Gallus gallus DFNA5 Non-syndromic hearing impairment protein 5 homolog

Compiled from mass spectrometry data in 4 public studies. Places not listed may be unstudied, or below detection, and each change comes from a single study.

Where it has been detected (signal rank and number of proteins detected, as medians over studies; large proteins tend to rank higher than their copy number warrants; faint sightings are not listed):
brain; rank 3100 of 6300 (1 study)
midbrain; rank 3100 of 5800 (1 study)
chondrogenic micromass culture; rank 3900 of 5900 (1 study)

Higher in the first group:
day 6 vs day 1 of chondrogenic culture [chondrogenic micromass cultures from chicken embryonic limb bud chondroprogenitor cells]: 1.7x (n=3)

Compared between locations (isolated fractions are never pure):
migrasomes (collagen) vs cell body [Gallus gallus embryo cells]: 1.6x higher (n=3)